# Neurospora crassa NCU04676 – Glutathione S-transferase

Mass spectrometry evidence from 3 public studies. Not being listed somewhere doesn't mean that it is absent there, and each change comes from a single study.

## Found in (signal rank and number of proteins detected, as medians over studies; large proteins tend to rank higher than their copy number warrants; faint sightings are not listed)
conidia: no. 590 of 3600 (1 study)
mycelium: no. 1100 of 3600 (1 study)
cultured cells: no. 1100 of 3200 (2 studies, 900 to 1300)